Homo sapiens ELFN2, Protein phosphatase 1 regulatory subunit 29

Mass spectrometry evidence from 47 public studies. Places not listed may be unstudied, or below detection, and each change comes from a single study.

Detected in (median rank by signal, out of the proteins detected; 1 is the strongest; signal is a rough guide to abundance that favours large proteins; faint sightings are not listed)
• CA1 region of hippocampus: #1900 of 5300 (1 study)
• hippocampus: #1800 of 4700 (2 studies, 1500 to 2100)
• proximal tubular epithelial cells: #2100 of 6400 (1 study)
• prefrontal cortex: #2700 of 8500 (1 study)
• temporal cortex: #2500 of 4800 (2 studies, 1800 to 3200)
• cortical organoids: #3600 of 6100 (1 study)
• renal proximal tubular epithelial cells: #3800 of 6400 (1 study)
• renal proximal tubular epithelial cells (Homo sapiens with BK polyomavirus): #3800 of 6400 (1 study)
• GAMG cells: #4700 of 7400 (1 study)
• HCT116 cells: #4800 of 7900 (6 studies, 4300 to 5600)
• U2OS cells: #4800 of 7800 (4 studies, 4600 to 5100)
• Merkel cell carcinoma xenograft tumor (Homo sapiens with Mus musculus): #6000 of 11000 (1 study)
• HT-1080 cells: #5800 of 8900 (1 study)
• cerebral organoids: #5400 of 7800 (1 study)
• NCI-H660 cells: #6300 of 9500 (1 study)

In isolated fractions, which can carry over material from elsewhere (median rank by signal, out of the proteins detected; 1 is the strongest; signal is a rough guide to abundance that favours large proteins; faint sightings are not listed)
• SUP-B15 cells, cell surface: #70 of 2300 (1 study)
• B-ALL cell lines, cell surface: #170 of 750 (1 study)
• TOM-1 cells, cell surface: #340 of 2300 (1 study)
• RS4;11 cells, cell surface: #560 of 2600 (1 study)
• RPMI 8226 cells, cell surface: #660 of 3400 (1 study)
• A549 cells, early endosomes (Homo sapiens with Influenza A virus): #1700 of 7400 (1 study)
• angular gyrus, sarkosyl-insoluble fraction: #2200 of 7500 (1 study)

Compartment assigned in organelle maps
• plasma membrane: U2OS cells, iNeurons

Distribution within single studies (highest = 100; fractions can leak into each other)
• BT-549 cells 100, SK-BR-3 cells 76, HCC1937 cells 49, HCC1954 cells 39, down to HCC1187 cells 17
• SUP-B15 cells cell surface 100, TOM-1 cells cell surface 20, RS4;11 cells cell surface 8, REH cells cell surface 1, down to BV-173 cells cell surface 1
• SUP-B15 cells 100, MHH-CALL-4 cells 100, MHH-CALL-2 cells 98, NALL-1 cells 77, down to A3 cells 10

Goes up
• migrasomes purified from human 786-O renal carcinoma cells | ITM2B knockdown vs control | 1.8× (n=3)
• 10-week cortical organoids differentiated from human induced pluripotent stem cells vs human induced pluripotent stem cells (UCLiOO017-A-1 line) | cortical organoids (IDMA medium) vs undifferentiated iPSCs | quantified only in IDMA organoid (n=3)
• NP-40-insoluble fraction of human IMR90 lung fibroblasts | replicative senescent vs proliferative | 2.2× (n=4)
• NP-40-insoluble fraction of human IMR90 lung fibroblasts | replicative senescent vs proliferative, both ATP-supplemented | 2.5× (n=4)
• NP-40-soluble fraction of human IMR90 lung fibroblasts | replicative senescent vs proliferative | 2.9× (n=4)
• NP-40-soluble fraction of human IMR90 lung fibroblasts | replicative senescent vs proliferative, both ATP-supplemented | 2.6× (n=4)
• proliferative early-passage human IMR90 lung fibroblasts | serum starvation (0.01% FBS, 1 day) vs complete medium | 1.6× (n=3)
• human IMR90 lung fibroblasts | replicative senescent vs proliferative cells | 1.6× (n=4)
• human IMR90 lung fibroblasts | replicative senescence vs proliferative cells | 1.7× (n=4)
• human IMR90 lung fibroblasts | replicative senescence vs proliferative | 1.7× (n=4)
• human IMR90 lung fibroblasts | replicative senescence vs proliferative, both treated with 8 uM Bortezomib for 4 h | 1.8× (n=4)

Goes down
• cultured human cells | covalent PIN1 inhibitor CL41 vs DMSO | 2× (n=2)
• cultured human cells | covalent PIN1 inhibitor CL71 vs DMSO | 1.5× (n=2)
• cultured human cells | covalent PIN1 inhibitor CL74 vs DMSO | 1.3× (n=2)
• human HCT116 cells with auxin-inducible degron-tagged UPF1 | auxin-induced UPF1 depletion (24 h) vs DMSO | 1.8× (n=4)
• human LNCaP cells grown in charcoal-stripped serum medium | 10 nM R1881 vs ethanol vehicle | quantified only in vehicle (n=3)
• human NCI-H660 cells | compound T (48 h) vs DMSO | 1.6× (n=3)

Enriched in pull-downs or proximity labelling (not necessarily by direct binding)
• streptavidin pull-downs of biotinylated proteins from CD9-knockout human A549 lung epithelial cells | CD9-TurboID vs cytosolic TurboID, 30 min biotin | quantified only in CD9 uninfected 30 min (n=3)
• streptavidin pull-downs of surface proximity-biotinylated proteins from human BLM melanoma cells | anti-PD-L1 proximity biotinylation pull-down vs IgG1 isotype control | 3.6× (n=3)
• streptavidin pull-downs of biotinylated proteins from human MRC-5/hTERT lung fibroblasts expressing TurboID fusions | TYK2-TurboID vs TurboID-GFP-NES, no IFN-α2 | quantified only in TYK2 0 min (n=3)
• streptavidin pull-downs of biotinylated proteins from human MRC-5/hTERT lung fibroblasts expressing TurboID fusions | TYK2-TurboID vs TurboID-GFP-NES, both with IFN-α2 for 20 min | quantified only in TYK2 20 min (n=3)
• streptavidin pull-downs of biotinylated proteins from human MRC-5/hTERT lung fibroblasts expressing TurboID fusions | TYK2-TurboID vs TurboID-GFP-NES, both with IFN-α2 for 120 min | quantified only in TYK2 120 min (n=3)
• streptavidin pull-downs of newly synthesized extracellular matrix proteins from human NCI-H358 lung carcinoma cells grown in decellularized rat lung scaffolds | Ac4GalNAz-labelled pull-down vs vehicle (DMSO) pull-down | quantified only in scaffold Ac4GalNAz (n=3)
• streptavidin pull-downs of newly synthesized extracellular matrix proteins from human NCI-H358 lung carcinoma cell tumoroids | Ac4GalNAz-labelled pull-down vs vehicle (DMSO) pull-down | quantified only in tumoroid Ac4GalNAz (n=4)
• StcE E447D mucin pull-downs from human SK-BR-3 breast cancer cell lysate vs human SK-BR-3 breast cancer cell lysate | StcE E447D pull-down vs unenriched lysate | 370× (n=3)

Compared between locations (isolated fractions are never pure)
• Homo sapiens A549 cells | late vs early endosomes, infected without amphotericin B | 1.7× lower (n=3)
• extracellular vesicles from human MDA-MB-231 breast cancer cells | MoVes vs small EVs | 3.5× lower (n=3)
• Homo sapiens cell surface | RS4;11 B-ALL cells vs EBV B lymphoblastoid cells | quantified only in RS4;11 (n=3)
• Homo sapiens trophectoderm stem cells | extracellular vesicles vs whole cell lysate | quantified only in EVs (n=6)

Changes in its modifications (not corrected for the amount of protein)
• S451 phosphorylation (Q5R3F8): human RPE-1 retinal pigment epithelial cells | DYRK1A(WT)-SFB overexpression vs parental | 1.5× higher (n=4)
• S451 phosphorylation (Q5R3F8): human RPE-1 retinal pigment epithelial cells | kinase-dead DYRK1A(K188R)-SFB vs wild-type DYRK1A-SFB overexpression | 1.5× lower (n=4)
• S472 phosphorylation (Q5R3F8): human BT-474 cells | 10% serum (10 min) vs untreated | 1.9× lower (n=4)
• S472 phosphorylation (Q5R3F8): human ML-1 cells | 10% serum (10 min) vs untreated | 2.9× higher (n=4)
• S472 phosphorylation (Q5R3F8): human RPE-1 retinal pigment epithelial cells | DYRK1A(WT)-SFB overexpression vs parental | 1.5× higher (n=4)
• S619 phosphorylation (Q5R3F8): human RPE-1 retinal pigment epithelial cells | DYRK1A(WT)-SFB overexpression vs parental | 1.5× higher (n=4)
• S619 phosphorylation (Q5R3F8): human RPE-1 retinal pigment epithelial cells | kinase-dead DYRK1A(K188R)-SFB vs wild-type DYRK1A-SFB overexpression | 1.4× lower (n=4)
• S644 phosphorylation (Q5R3F8): human BT-474 cells | 10% serum (10 min) vs untreated | 6.3× lower (n=4)
• S644 phosphorylation (Q5R3F8): human ML-1 cells | 10% serum (10 min) vs untreated | 2.9× lower (n=4)
• S644 phosphorylation (Q5R3F8): human RPE1 epithelial cells | DYRK1B-SFB overexpression (doxycycline, 36 h) vs DYRK1B control line | 1.6× higher (n=2)
• S668 phosphorylation (Q5R3F8): human HaCaT cells | 10% serum (10 min) vs untreated | 3.7× lower (n=4)
• S668 phosphorylation (Q5R3F8): human ML-1 cells | 10% serum (10 min) vs untreated | 1.5× lower (n=4)
• S741 phosphorylation (Q5R3F8): human HCT116 cells | Salmonella infection (30 min) vs uninfected | 1.7× higher (n=3)
• T493 phosphorylation (Q5R3F8): human HaCaT cells | 10% serum (10 min) vs untreated | 2.1× lower (n=4)
• T493 phosphorylation (Q5R3F8): human ML-1 cells | 10% serum (10 min) vs untreated | 1.9× lower (n=4)
• T493 phosphorylation (Q5R3F8): human PANC-1 pancreatic carcinoma cells | vvDD-IL2 vaccinia virus infection vs mock | 1.3× lower (n=4)
• T493 phosphorylation (Q5R3F8): human RPE-1 retinal pigment epithelial cells | DYRK1A(WT)-SFB overexpression vs parental | 1.8× higher (n=4)